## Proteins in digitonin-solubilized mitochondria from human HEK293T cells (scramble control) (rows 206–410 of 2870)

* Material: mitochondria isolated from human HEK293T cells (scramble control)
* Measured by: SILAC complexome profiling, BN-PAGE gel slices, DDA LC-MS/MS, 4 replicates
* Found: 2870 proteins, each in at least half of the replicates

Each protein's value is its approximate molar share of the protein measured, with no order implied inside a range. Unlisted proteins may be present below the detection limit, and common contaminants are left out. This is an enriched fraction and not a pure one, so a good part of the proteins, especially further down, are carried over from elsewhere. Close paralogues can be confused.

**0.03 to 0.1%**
gene,name,annotated in
ABCB7,ATP binding cassette subfamily B member 7,
ABCD3,ATP binding cassette subfamily D member 3,
ACAD9,"Complex I assembly factor ACAD9, mitochondrial",mitochondrion
ACSM1,Acyl-CoA synthetase medium chain family member 1,
ADSL,Adenylosuccinate lyase,
AGPS,"Alkyldihydroxyacetonephosphate synthase, peroxisomal",peroxisome
AK4,"Adenylate kinase 4, mitochondrial",mitochondrion
ALDH7A1,Alpha-aminoadipic semialdehyde dehydrogenase,cytoplasm and cytosol
ANXA2,Annexin A2,secreted and extracellular space
APMAP,Adipocyte plasma membrane-associated protein,membrane
APOO,MICOS complex subunit,
ARL6IP5,PRA1 family protein 3,endoplasmic reticulum and cell membrane
ARL8A,ADP-ribosylation factor-like protein 8A,late endosome membrane and lysosome
ATAD1,Outer mitochondrial transmembrane helix translocase,mitochondrion and peroxisome
ATAD3A,ATPase family AAA domain-containing protein 3A,mitochondrion
ATP5MF-PTCD1,ATP5MF-PTCD1 readthrough,
ATPAF1,ATP synthase mitochondrial F1 complex assembly factor 1,
BCL2L13,Bcl-2-like protein 13,mitochondrion and nucleus
BCS1L,Mitochondrial chaperone BCS1,mitochondrion
CD9,CD9 molecule,
CDC42,Cell division control protein 42 homolog,cell membrane and cytoplasm
CHCHD2,Coiled-coil-helix-coiled-coil-helix domain-containing protein 2,nucleus and mitochondrion
CHCHD3,Coiled-coil-helix-coiled-coil-helix domain containing 3,
CISD1,CDGSH iron-sulfur domain-containing protein 1,mitochondrion
CKAP4,Cytoskeleton-associated protein 4,endoplasmic reticulum and cell membrane
CKMT1A,"Creatine kinase U-type, mitochondrial",mitochondrion
CLPB,Mitochondrial disaggregase,mitochondrion
CLPP,"ATP-dependent Clp protease proteolytic subunit, mitochondrial",mitochondrion
COA3,"Cytochrome c oxidase assembly factor 3 homolog, mitochondrial",mitochondrion
COX15,Heme A synthase COX15,mitochondrion
COX5B,"Cytochrome c oxidase subunit 5B, mitochondrial",mitochondrion
CPOX,"Oxygen-dependent coproporphyrinogen-III oxidase, mitochondrial",mitochondrion
CRTAP,Cartilage-associated protein,secreted and extracellular space
CYB5R1,NADH-cytochrome b5 reductase 1,membrane
DARS2,"Aspartate--tRNA ligase, mitochondrial",mitochondrion
DHCR7,7-dehydrocholesterol reductase,
DNAJC11,DnaJ homolog subfamily C member 11,mitochondrion
DPM1,Dolichol-phosphate mannosyltransferase subunit 1,
EMC1,ER membrane protein complex subunit 1,
ENO1,Alpha-enolase,cytoplasm and cell membrane
EPHX1,Epoxide hydrolase 1,microsome membrane and endoplasmic reticulum
ERLIN2,Erlin-2,endoplasmic reticulum
ERO1A,ERO1-like protein alpha,endoplasmic reticulum and Golgi
ERP44,Endoplasmic reticulum resident protein 44,endoplasmic reticulum
ESYT1,Extended synaptotagmin-1,endoplasmic reticulum and cell membrane
FAF2,FAS-associated factor 2,cytoplasm and lipid droplet
FIS1,Mitochondrial fission 1 protein,mitochondrion and peroxisome
FKBP2,Peptidyl-prolyl cis-trans isomerase FKBP2,endoplasmic reticulum
GATD3,"Glutamine amidotransferase-like class 1 domain-containing protein 3, mitochondrial",mitochondrion
GFM1,"Elongation factor G, mitochondrial",mitochondrion
GNAI2,Guanine nucleotide-binding protein G(i) subunit alpha-2,cytoplasm and cytoskeleton
GPD2,"Glycerol-3-phosphate dehydrogenase, mitochondrial",mitochondrion
GRSF1,G-rich RNA sequence binding factor 1,
GSTK1,Glutathione S-transferase kappa 1,peroxisome
HAX1,HCLS1-associated protein X-1,mitochondrion and endoplasmic reticulum
HCCS,Holocytochrome c-type synthase,mitochondrion and membrane
HDHD5,Haloacid dehalogenase-like hydrolase domain-containing 5,
HIBADH,"3-hydroxyisobutyrate dehydrogenase, mitochondrial",mitochondrion
HINT2,Adenosine 5'-monophosphoramidase HINT2,mitochondrion
HMGB1,High mobility group box 1,
HSD17B4,Peroxisomal multifunctional enzyme type 2,peroxisome
HSDL2,Hydroxysteroid dehydrogenase-like protein 2,peroxisome and mitochondrion
HSPA1B,Heat shock 70 kDa protein 1B,
IDH2,"Isocitrate dehydrogenase [NADP], mitochondrial",mitochondrion
IDH3G,"Isocitrate dehydrogenase [NAD] subunit gamma, mitochondrial",mitochondrion
KDELR1,ER lumen protein-retaining receptor 1,Golgi and cytoplasmic vesicle
LAP3,Cytosol aminopeptidase,cytoplasm
LDHB,L-lactate dehydrogenase,
LMAN1,Protein ERGIC-53,endoplasmic reticulum and Golgi
MCCC2,"Methylcrotonoyl-CoA carboxylase beta chain, mitochondrial",mitochondrion
MESD,LRP chaperone MESD,endoplasmic reticulum
MGME1,Mitochondrial genome maintenance exonuclease 1,mitochondrion
MKKS,Alternative protein MKKS,
MLEC,Malectin,endoplasmic reticulum
MPC1,Mitochondrial pyruvate carrier,
MPC2,Mitochondrial pyruvate carrier,
MPDU1,Mannose-P-dolichol utilization defect 1,
MRPL1,Large ribosomal subunit protein uL1m,mitochondrion
MRPL11,Large ribosomal subunit protein uL11m,mitochondrion
MRPL13,Large ribosomal subunit protein uL13m,mitochondrion
MRPL15,Large ribosomal subunit protein uL15m,mitochondrion
MRPL19,Large ribosomal subunit protein bL19m,mitochondrion
MRPL21,Large ribosomal subunit protein bL21m,mitochondrion
MRPL23,Large ribosomal subunit protein uL23m,mitochondrion
MRPL28,Large ribosomal subunit protein bL28m,mitochondrion
MRPL37,Large ribosomal subunit protein mL37,mitochondrion
MRPL39,Large ribosomal subunit protein mL39,mitochondrion
MRPL40,Large ribosomal subunit protein mL40,mitochondrion
MRPL41,Large ribosomal subunit protein mL41,mitochondrion
MRPL43,Large ribosomal subunit protein mL43,mitochondrion
MRPL44,Large ribosomal subunit protein mL44,mitochondrion
MRPL48,Mitochondrial ribosomal protein L48,
MRPL49,Large ribosomal subunit protein mL49,mitochondrion
MRPL50,Large ribosomal subunit protein mL50,mitochondrion
MRPL57,Large ribosomal subunit protein mL63,mitochondrion
MRPL9,Large ribosomal subunit protein bL9m,mitochondrion
MRPS14,Small ribosomal subunit protein uS14m,mitochondrion
MRPS23,Small ribosomal subunit protein mS23,mitochondrion
MRPS28,Small ribosomal subunit protein bS1m,mitochondrion
MRPS31,Small ribosomal subunit protein mS31,mitochondrion
MRPS33,Small ribosomal subunit protein mS33,mitochondrion
MRPS35,Small ribosomal subunit protein mS35,mitochondrion
MRPS9,Small ribosomal subunit protein uS9m,mitochondrion
MT-CO1,Cytochrome c oxidase subunit 1,mitochondrion
MTFP1,Mitochondrial fission process protein 1,
MTX1,Metaxin-1,membrane and mitochondrion
MYDGF,Myeloid-derived growth factor,secreted and endoplasmic reticulum
NCLN,BOS complex subunit NCLN,endoplasmic reticulum
NDUFA10,"NADH dehydrogenase [ubiquinone] 1 alpha subcomplex subunit 10, mitochondrial",
NDUFA11,NADH dehydrogenase [ubiquinone] 1 alpha subcomplex subunit 11,mitochondrion
NDUFA3,NADH dehydrogenase [ubiquinone] 1 alpha subcomplex subunit 3,
NDUFA6,NADH dehydrogenase [ubiquinone] 1 alpha subcomplex subunit 6,mitochondrion
NDUFA8,NADH dehydrogenase [ubiquinone] 1 alpha subcomplex subunit 8,mitochondrion
NDUFA9,"NADH dehydrogenase [ubiquinone] 1 alpha subcomplex subunit 9, mitochondrial",mitochondrion
NDUFAF2,NADH dehydrogenase [ubiquinone] 1 alpha subcomplex assembly factor 2,mitochondrion
NDUFAF3,NADH dehydrogenase [ubiquinone] 1 alpha subcomplex assembly factor 3,nucleus and mitochondrion
NDUFAF4,NADH dehydrogenase [ubiquinone] 1 alpha subcomplex assembly factor 4,mitochondrion and membrane
NDUFB10,NADH dehydrogenase [ubiquinone] 1 beta subcomplex subunit 10,mitochondrion
NDUFB4,NADH dehydrogenase [ubiquinone] 1 beta subcomplex subunit 4,mitochondrion
NDUFB9,NADH dehydrogenase [ubiquinone] 1 beta subcomplex subunit 9,mitochondrion
NDUFS7,"NADH dehydrogenase [ubiquinone] iron-sulfur protein 7, mitochondrial",mitochondrion
NDUFS8,"NADH dehydrogenase [ubiquinone] iron-sulfur protein 8, mitochondrial",mitochondrion
NDUFV1,"NADH dehydrogenase [ubiquinone] flavoprotein 1, mitochondrial",mitochondrion
NIPSNAP1,Protein NipSnap homolog 1,mitochondrion
NME1-NME2,Nucleoside diphosphate kinase,
NOMO2,BOS complex subunit NOMO2,endoplasmic reticulum
NSDHL,"Sterol-4-alpha-carboxylate 3-dehydrogenase, decarboxylating",endoplasmic reticulum and lipid droplet
OCIAD1,OCIA domain-containing protein 1,endosome
OGDH,2-oxoglutarate dehydrogenase complex component E1,mitochondrion and nucleus
OSTC,Oligosaccharyltransferase complex subunit OSTC,endoplasmic reticulum and membrane
PAM16,Mitochondrial import inner membrane translocase subunit TIM16,
PCYOX1,Prenylcysteine oxidase 1,lysosome
PFN1,Profilin-1,cytoplasm and cytoskeleton
PGRMC2,Membrane-associated progesterone receptor component 2,membrane and nucleus
PITRM1,"Presequence protease, mitochondrial",mitochondrion
PMPCA,Mitochondrial-processing peptidase subunit alpha,mitochondrion
POLDIP2,Polymerase delta-interacting protein 2,mitochondrion and nucleus
PTBP1,Polypyrimidine tract-binding protein 1,
PTCD3,Small ribosomal subunit protein mS39,mitochondrion
RAB11B,Ras-related protein Rab-11B,recycling endosome membrane and cytoplasmic vesicle
RAB1B,Ras-related protein Rab-1B,cytoplasm and membrane
RACK1,Small ribosomal subunit protein RACK1,cell membrane and cytoplasm
RAN,GTP-binding nuclear protein Ran,
ROMO1,Reactive oxygen species modulator 1,mitochondrion
RPL11,Large ribosomal subunit protein uL5,nucleus and nucleolus
RPL13,Large ribosomal subunit protein eL13,cytoplasm
RPL17,60S ribosomal protein L17,
RPL18,Ribosomal protein L18,
RPL21,Large ribosomal subunit protein eL21,cytoplasm and cytosol
RPL23,Large ribosomal subunit protein uL14,cytoplasm
RPL23A,Ribosomal protein L23a,
RPL24,Ribosomal protein L24,
RPL27A,Large ribosomal subunit protein uL15,cytoplasm
RPL31,Large ribosomal subunit protein eL31,cytoplasm
RPL5,Ribosomal protein L5,
RPL9,60S ribosomal protein L9,
RPLP0,Large ribosomal subunit protein uL10,nucleus and cytoplasm
RPLP1,Large ribosomal subunit protein P1,
RPS12,Small ribosomal subunit protein eS12,cytoplasm and nucleus
RPS13,Small ribosomal subunit protein uS15,cytoplasm and nucleus
RPS16,Small ribosomal subunit protein uS9,cytoplasm and nucleus
RPS18,Small ribosomal subunit protein uS13,cytoplasm
RPS25,Small ribosomal subunit protein eS25,cytoplasm
RPS3,Small ribosomal subunit protein uS3,cytoplasm and nucleus
RPS7,Small ribosomal subunit protein eS7,cytoplasm and cytoskeleton
RPSA,40S ribosomal protein SA,
RTN3,Reticulon-3,endoplasmic reticulum and Golgi
RTN4,Reticulon-4,endoplasmic reticulum and cell membrane
SCP2,Sterol carrier protein 2,peroxisome and cytoplasm
SEC11A,Signal peptidase complex catalytic subunit SEC11A,endoplasmic reticulum
SEC22B,Vesicle-trafficking protein SEC22b,endoplasmic reticulum and Golgi
SEC61A1,SEC61 translocon subunit alpha 1,
SIGMAR1,Sigma non-opioid intracellular receptor 1,nucleus and cytoplasmic vesicle
SLC25A1,"Tricarboxylate transport protein, mitochondrial",mitochondrion
SLC25A22,Mitochondrial glutamate carrier 1,mitochondrion
SLC25A24,Mitochondrial adenyl nucleotide antiporter SLC25A24,mitochondrion
SLC25A4,ADP/ATP translocase 1,mitochondrion and membrane
SPRYD4,SPRY domain-containing protein 4,
SRPRB,Signal recognition particle receptor subunit beta,endoplasmic reticulum
STT3A,Dolichyl-diphosphooligosaccharide--protein glycosyltransferase subunit STT3A,endoplasmic reticulum
SUCLA2,Succinate--CoA ligase,
SUCLG1,"Succinate--CoA ligase [ADP/GDP-forming] subunit alpha, mitochondrial",mitochondrion
TACO1,Translational activator of cytochrome c oxidase 1,mitochondrion
TBRG4,FAST kinase domain-containing protein 4,mitochondrion
TECR,Very-long-chain enoyl-CoA reductase,endoplasmic reticulum
TIMM17B,Translocase of inner mitochondrial membrane 17B,
TIMM22,Mitochondrial import inner membrane translocase subunit Tim22,mitochondrion
TMCO1,Calcium load-activated calcium channel,
TMED9,Transmembrane emp24 domain-containing protein 9,endoplasmic reticulum and Golgi
TMEM109,Voltage-gated monoatomic cation channel TMEM109,nucleus and endoplasmic reticulum
TMEM43,Transmembrane protein 43,endoplasmic reticulum and nucleus
TPI1,Triosephosphate isomerase,cytoplasm
TRMT10C,tRNA methyltransferase 10 homolog C,mitochondrion
TSPAN6,Tetraspanin-6,membrane
TST,Thiosulfate sulfurtransferase,mitochondrion
UQCC5,Ubiquinol-cytochrome c reductase complex assembly factor 5,mitochondrion
UQCRB,Cytochrome b-c1 complex subunit 7,mitochondrion
UQCRQ,Cytochrome b-c1 complex subunit 8,mitochondrion
VAPB,Vesicle-associated membrane protein-associated protein B/C,endoplasmic reticulum
VCP,Transitional endoplasmic reticulum ATPase,cytoplasm and cytosol
VIM,Vimentin,cytoplasm and cytoskeleton
VMA21,Vacuolar ATPase assembly integral membrane protein VMA21,endoplasmic reticulum and cytoplasmic vesicle
YME1L1,ATP-dependent zinc metalloprotease YME1L1,mitochondrion
YWHAE,14-3-3 protein epsilon,nucleus and cytoplasm
ZMPSTE24,CAAX prenyl protease 1 homolog,endoplasmic reticulum and nucleus